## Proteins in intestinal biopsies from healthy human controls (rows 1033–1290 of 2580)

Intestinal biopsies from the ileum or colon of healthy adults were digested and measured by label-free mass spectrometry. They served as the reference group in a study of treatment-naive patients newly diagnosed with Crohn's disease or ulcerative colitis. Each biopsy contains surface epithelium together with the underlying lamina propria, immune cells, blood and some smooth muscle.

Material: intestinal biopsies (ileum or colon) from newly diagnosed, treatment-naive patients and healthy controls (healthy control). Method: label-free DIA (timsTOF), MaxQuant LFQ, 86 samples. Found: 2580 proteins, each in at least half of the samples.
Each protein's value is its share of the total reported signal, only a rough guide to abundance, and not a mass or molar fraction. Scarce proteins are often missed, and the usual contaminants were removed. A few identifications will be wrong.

AUP1 (Lipid droplet-regulating VLDL assembly factor AUP1): 0.016%; CANX (Calnexin): 0.016%; CNDP2 (Cytosolic non-specific dipeptidase): 0.016%; PCCB (Propionyl-CoA carboxylase beta chain, mitochondrial): 0.016%; MTA2 (Metastasis-associated protein MTA2): 0.016%; GSDMB (Gasdermin-B): 0.016%; PEPD (Xaa-Pro dipeptidase): 0.016%; C4B (Complement C4-B): 0.015%; ACSF3 (Malonate--CoA ligase ACSF3, mitochondrial): 0.015%; CAPZA2 (F-actin-capping protein subunit alpha-2): 0.015%; MPG (DNA-3-methyladenine glycosylase): 0.015%; NDUFA10 (NADH dehydrogenase [ubiquinone] 1 alpha subcomplex subunit 10, mitochondrial): 0.015%; CIRBP (Cold-inducible RNA-binding protein): 0.015%; TMEM238 (Transmembrane protein 238): 0.015%; ALAD (Delta-aminolevulinic acid dehydratase): 0.015%; PPP1R12C (Protein phosphatase 1 regulatory subunit 12C): 0.015%; MYO1D (Unconventional myosin-Id): 0.015%; RALY (RNA-binding protein Raly): 0.015%; SIGMAR1 (Sigma non-opioid intracellular receptor 1): 0.015%; RAB18 (Ras-related protein Rab-18): 0.015%; RRM2B (Ribonucleoside-diphosphate reductase subunit M2 B): 0.015%; TRA2B (Transformer-2 protein homolog beta): 0.015%; GPHN (Gephyrin): 0.015%; MRPS6 (Small ribosomal subunit protein bS6m): 0.015%; TAGLN (Transgelin): 0.015%; CRNKL1 (Crooked neck-like protein 1): 0.015%; SCO2 (Protein SCO2 homolog, mitochondrial): 0.015%.
BLOC1S2 (Biogenesis of lysosome-related organelles complex 1 subunit 2): 0.015%; SRI (Sorcin): 0.015%; EPB41L2 (Band 4.1-like protein 2): 0.015%; DRG1 (Developmentally-regulated GTP-binding protein 1): 0.015%; TTLL12 (Tubulin--tyrosine ligase-like protein 12): 0.015%; DLG1 (Disks large homolog 1): 0.015%; RPL30 (Large ribosomal subunit protein eL30): 0.015%; PLBD1 (Phospholipase B-like 1): 0.015%; ITGA2 (Integrin alpha-2): 0.015%; TBL1XR1 (F-box-like/WD repeat-containing protein TBL1XR1): 0.015%; SEL1L (Protein sel-1 homolog 1): 0.015%; EMC10 (ER membrane protein complex subunit 10): 0.015%; F11R (Junctional adhesion molecule A): 0.015%; PSMD6 (26S proteasome non-ATPase regulatory subunit 6): 0.015%; IRGQ (Immunity-related GTPase family Q protein): 0.015%; SRM (Spermidine synthase): 0.015%; EFTUD2 (116 kDa U5 small nuclear ribonucleoprotein component): 0.015%; CALD1 (Caldesmon): 0.015%; UBQLN1 (Ubiquilin-1): 0.015%; WRNIP1 (ATPase WRNIP1): 0.015%; UBA7 (Ubiquitin-like modifier-activating enzyme 7): 0.015%; FBL (rRNA 2'-O-methyltransferase fibrillarin): 0.015%; NIPSNAP3A (Protein NipSnap homolog 3A): 0.015%; PEBP1 (Phosphatidylethanolamine-binding protein 1): 0.015%; AP1G1 (AP-1 complex subunit gamma-1): 0.015%; PLXNB2 (Plexin-B2): 0.015%; RBM4 (RNA-binding protein 4): 0.015%.
SH3BGRL (Adapter SH3BGRL): 0.015%; PSMD3 (26S proteasome non-ATPase regulatory subunit 3): 0.015%; HSD11B2 (11-beta-hydroxysteroid dehydrogenase type 2): 0.015%; SDHB (Succinate dehydrogenase [ubiquinone] iron-sulfur subunit, mitochondrial): 0.015%; ECPAS (Proteasome adapter and scaffold protein ECM29): 0.015%; NCOA5 (Nuclear receptor coactivator 5): 0.014%; HDDC2 (5'-deoxynucleotidase HDDC2): 0.014%; VPS26A (Vacuolar protein sorting-associated protein 26A): 0.014%; ITGAV (Integrin alpha-V): 0.014%; ADRM1 (Proteasomal ubiquitin receptor ADRM1): 0.014%; DDX27 (Probable ATP-dependent RNA helicase DDX27): 0.014%; AKR1B10 (Aldo-keto reductase family 1 member B10): 0.014%; ASPN (Asporin): 0.014%; SHMT1 (Serine hydroxymethyltransferase, cytosolic): 0.014%; TMX1 (Thioredoxin-related transmembrane protein 1): 0.014%; FH (Fumarate hydratase, mitochondrial): 0.014%; ITPR2 (Inositol 1,4,5-trisphosphate-gated calcium channel ITPR2): 0.014%; PRPH (Peripherin): 0.014%; MPDU1 (Mannose-P-dolichol utilization defect 1 protein): 0.014%; ACO1 (Cytoplasmic aconitate hydratase): 0.014%; SUN2 (SUN domain-containing protein 2): 0.014%; UBA2 (SUMO-activating enzyme subunit 2): 0.014%; NUP43 (Nucleoporin Nup43): 0.014%; TUBB4A (Tubulin beta-4A chain): 0.014%; TWF1 (Twinfilin-1): 0.014%; MON2 (Protein MON2 homolog): 0.014%; PPP1CA (Serine/threonine-protein phosphatase PP1-alpha catalytic subunit): 0.014%.
SLC25A11 (Mitochondrial 2-oxoglutarate/malate carrier protein): 0.014%; AGR3 (Anterior gradient protein 3): 0.014%; HSD17B2 (17-beta-hydroxysteroid dehydrogenase type 2): 0.014%; TOM1 (Target of Myb1 membrane trafficking protein): 0.014%; MRPL2 (Large ribosomal subunit protein uL2m): 0.014%; CELA2A (Chymotrypsin-like elastase family member 2A): 0.014%; STOML2 (Stomatin-like protein 2, mitochondrial): 0.014%; YBX3 (Y-box-binding protein 3): 0.014%; SPINT1 (Kunitz-type protease inhibitor 1): 0.014%; SEC16A (Protein transport protein Sec16A): 0.014%; FKBP2 (Peptidyl-prolyl cis-trans isomerase FKBP2): 0.014%; EHD1 (EH domain-containing protein 1): 0.014%; SEPHS1 (Selenide, water dikinase 1): 0.014%; DKC1 (H/ACA ribonucleoprotein complex subunit DKC1): 0.014%; LSR (Lipolysis-stimulated lipoprotein receptor): 0.014%; LUC7L2 (Putative RNA-binding protein Luc7-like 2): 0.014%; C1S (Complement C1s subcomponent): 0.014%; DCN (Decorin): 0.014%; DYSF (Dysferlin): 0.014%; MRPL1 (Large ribosomal subunit protein uL1m): 0.014%; IGHM (Immunoglobulin heavy constant mu): 0.014%; ARPC2 (Actin-related protein 2/3 complex subunit 2): 0.014%; PBXIP1 (Pre-B-cell leukemia transcription factor-interacting protein 1): 0.014%; QNG1 (Queuosine 5'-phosphate N-glycosylase/hydrolase): 0.014%; SATB2 (DNA-binding protein SATB2): 0.014%; A2M (Alpha-2-macroglobulin): 0.014%; DPP4 (Dipeptidyl peptidase 4): 0.014%.
DERL1 (Derlin-1): 0.014%; COPS4 (COP9 signalosome complex subunit 4): 0.014%; TXN (Thioredoxin): 0.014%; DPYSL3 (Dihydropyrimidinase-related protein 3): 0.014%; ERP29 (Endoplasmic reticulum resident protein 29): 0.014%; SNX12 (Sorting nexin-12): 0.014%; GCDH (Glutaryl-CoA dehydrogenase, mitochondrial): 0.014%; TMOD3 (Tropomodulin-3): 0.014%; COPS8 (COP9 signalosome complex subunit 8): 0.014%; YARS2 (Tyrosine--tRNA ligase, mitochondrial): 0.014%; HAAO (3-hydroxyanthranilate 3,4-dioxygenase): 0.013%; DBI (Acyl-CoA-binding protein): 0.013%; DDT (D-dopachrome decarboxylase): 0.013%; TUBA4A (Tubulin alpha-4A chain): 0.013%; NUDT16 (U8 snoRNA-decapping enzyme): 0.013%; KDSR (3-ketodihydrosphingosine reductase): 0.013%; PML (Protein PML): 0.013%; GDI2 (Rab GDP dissociation inhibitor beta): 0.013%; MVD (Diphosphomevalonate decarboxylase): 0.013%; POLDIP3 (Polymerase delta-interacting protein 3): 0.013%; ARHGEF2 (Rho guanine nucleotide exchange factor 2): 0.013%; HMCN2 (Hemicentin-2): 0.013%; ALG1 (Chitobiosyldiphosphodolichol beta-mannosyltransferase): 0.013%; AIFM1 (Apoptosis-inducing factor 1, mitochondrial): 0.013%; ILF2 (Interleukin enhancer-binding factor 2): 0.013%; FDPS (Farnesyl pyrophosphate synthase): 0.013%; DNM2 (Dynamin-2): 0.013%.
POLR1C (DNA-directed RNA polymerases I and III subunit RPAC1): 0.013%; MAPRE1 (Microtubule-associated protein RP/EB family member 1): 0.013%; IPO4 (Importin-4): 0.013%; SCAMP2 (Secretory carrier-associated membrane protein 2): 0.013%; CRKL (Crk-like protein): 0.013%; CHD4 (Chromodomain-helicase-DNA-binding protein 4): 0.013%; GCLC (Glutamate--cysteine ligase catalytic subunit): 0.013%; SIAE (Sialate O-acetylesterase): 0.013%; FAHD2A (Oxaloacetate tautomerase FAHD2A, mitochondrial): 0.013%; FAH (Fumarylacetoacetase): 0.013%; PARK7 (Parkinson disease protein 7): 0.013%; TMED10 (Transmembrane emp24 domain-containing protein 10): 0.013%; MMUT (Methylmalonyl-CoA mutase, mitochondrial): 0.013%; GMPS (GMP synthase [glutamine-hydrolyzing]): 0.013%; MAP7 (Ensconsin): 0.013%; SBDS (Ribosome maturation protein SBDS): 0.013%; COQ6 (Ubiquinone biosynthesis monooxygenase COQ6, mitochondrial): 0.013%; IRF2BP2 (Interferon regulatory factor 2-binding protein 2): 0.013%; GET4 (Golgi to ER traffic protein 4 homolog): 0.013%; NIT1 (Deaminated glutathione amidase): 0.013%; FAM83H (Protein FAM83H): 0.013%; RAB5B (Ras-related protein Rab-5B): 0.013%; APEH (Acylamino-acid-releasing enzyme): 0.013%; HARS1 (Histidine--tRNA ligase, cytoplasmic): 0.013%; EMD (Emerin): 0.013%; SRC (Proto-oncogene tyrosine-protein kinase Src): 0.013%; CYP27A1 (Sterol 26-hydroxylase, mitochondrial): 0.013%.
CALR (Calreticulin): 0.013%; THEM6 (Protein THEM6): 0.013%; EBP (3-beta-hydroxysteroid-Delta(8),Delta(7)-isomerase): 0.013%; PPA1 (Inorganic pyrophosphatase): 0.013%; GSR (Glutathione reductase, mitochondrial): 0.013%; CASP6 (Caspase-6): 0.013%; VWA1 (von Willebrand factor A domain-containing protein 1): 0.013%; MIA3 (Transport and Golgi organization protein 1 homolog): 0.013%; XPO7 (Exportin-7): 0.013%; IFI35 (Interferon-induced 35 kDa protein): 0.013%; KBTBD11 (Kelch repeat and BTB domain-containing protein 11): 0.013%; RFTN1 (Raftlin): 0.013%; AGL (Glycogen debranching enzyme): 0.013%; SULT1B1 (Sulfotransferase 1B1): 0.013%; PFKM (ATP-dependent 6-phosphofructokinase, muscle type): 0.013%; SEPTIN11 (Septin-11): 0.013%; MTAP (S-methyl-5'-thioadenosine phosphorylase): 0.013%; CYP2J2 (Cytochrome P450 2J2): 0.012%; MCM2 (DNA replication licensing factor MCM2): 0.012%; CAMSAP3 (Calmodulin-regulated spectrin-associated protein 3): 0.012%; MRPL46 (Large ribosomal subunit protein mL46): 0.012%; RAB25 (Ras-related protein Rab-25): 0.012%; PEX6 (Peroxisomal ATPase PEX6): 0.012%; NAGLU (Alpha-N-acetylglucosaminidase): 0.012%; SARNP (SAP domain-containing ribonucleoprotein): 0.012%; SYNPO2 (Synaptopodin-2): 0.012%; METAP1 (Methionine aminopeptidase 1): 0.012%.
ERO1A (ERO1-like protein alpha): 0.012%; ETF1 (Eukaryotic peptide chain release factor subunit 1): 0.012%; SCIN (Scinderin): 0.012%; PSPC1 (Paraspeckle component 1): 0.012%; AGO1 (Protein argonaute-1): 0.012%; SNRPE (Small nuclear ribonucleoprotein E): 0.012%; TMEM33 (Transmembrane protein 33): 0.012%; MARCKSL1 (MARCKS-related protein): 0.012%; EPRS1 (Bifunctional glutamate/proline--tRNA ligase): 0.012%; SNX17 (Sorting nexin-17): 0.012%; GAN (Gigaxonin): 0.012%; RASAL3 (RAS protein activator like-3): 0.012%; TPR (Nucleoprotein TPR): 0.012%; OGFR (Opioid growth factor receptor): 0.012%; ATP13A1 (Endoplasmic reticulum transmembrane helix translocase): 0.012%; CRYZ (Quinone oxidoreductase): 0.012%; SERPINB6 (Serpin B6): 0.012%; SLC25A12 (Electrogenic aspartate/glutamate antiporter SLC25A12, mitochondrial): 0.012%; EIF2A (Eukaryotic translation initiation factor 2A): 0.012%; CST3 (Cystatin-C): 0.012%; IDH2 (Isocitrate dehydrogenase [NADP], mitochondrial): 0.012%; PICALM (Phosphatidylinositol-binding clathrin assembly protein): 0.012%; KIF13B (Kinesin-like protein KIF13B): 0.012%; IDH1 (Isocitrate dehydrogenase [NADP] cytoplasmic): 0.012%; DIABLO (Diablo IAP-binding mitochondrial protein): 0.012%; SP100 (Nuclear autoantigen Sp-100): 0.012%; XRCC6 (X-ray repair cross-complementing protein 6): 0.012%.
TPP2 (Tripeptidyl-peptidase 2): 0.012%; EDF1 (Endothelial differentiation-related factor 1): 0.012%; PARP1 (Poly [ADP-ribose] polymerase 1): 0.012%; A1BG (Alpha-1B-glycoprotein): 0.012%; GNAI3 (Guanine nucleotide-binding protein G(i) subunit alpha-3): 0.012%; PPFIBP1 (Liprin-beta-1): 0.012%; INTS1 (Integrator complex subunit 1): 0.012%; AKR1B1 (Aldo-keto reductase family 1 member B1): 0.012%; MARCKS (Myristoylated alanine-rich C-kinase substrate): 0.012%; ANKFY1 (Rabankyrin-5): 0.011%; PEF1 (Peflin): 0.011%; MRPL23 (Large ribosomal subunit protein uL23m): 0.011%; SNX18 (Sorting nexin-18): 0.011%; DNAJB11 (DnaJ homolog subfamily B member 11): 0.011%; SPTB (Spectrin beta chain, erythrocytic): 0.011%; WDR1 (WD repeat-containing protein 1): 0.011%; PLIN3 (Perilipin-3): 0.011%; PDE12 (2',5'-phosphodiesterase 12): 0.011%; AP1G2 (AP-1 complex subunit gamma-like 2): 0.011%; PKN2 (Serine/threonine-protein kinase N2): 0.011%; SIGLEC1 (Sialoadhesin): 0.011%; TUBB2A (Tubulin beta-2A chain): 0.011%; MYO6 (Unconventional myosin-VI): 0.011%; DECR1 (2,4-dienoyl-CoA reductase [(3E)-enoyl-CoA-producing], mitochondrial): 0.011%; PSMB3 (Proteasome subunit beta type-3): 0.011%; C11orf68 (UPF0696 protein C11orf68): 0.011%; STAT1 (Signal transducer and activator of transcription 1-alpha/beta): 0.011%.
NUTF2 (Nuclear transport factor 2): 0.011%; GALK1 (Galactokinase): 0.011%; MTOR (Serine/threonine-protein kinase mTOR): 0.011%; CHST5 (Carbohydrate sulfotransferase 5): 0.011%; METTL17 (Ribosome assembly protein METTL17, mitochondrial): 0.011%; PTPN23 (Tyrosine-protein phosphatase non-receptor type 23): 0.011%; RAB5A (Ras-related protein Rab-5A): 0.011%; TUBGCP3 (Gamma-tubulin complex component 3): 0.011%; AKR1C3 (Aldo-keto reductase family 1 member C3): 0.011%; ATP5IF1 (ATPase inhibitor, mitochondrial): 0.011%; NUP155 (Nuclear pore complex protein Nup155): 0.011%; ADPGK (ADP-dependent glucokinase): 0.011%; MYDGF (Myeloid-derived growth factor): 0.011%; LAMA2 (Laminin subunit alpha-2): 0.011%; UMPS (Uridine 5'-monophosphate synthase): 0.011%.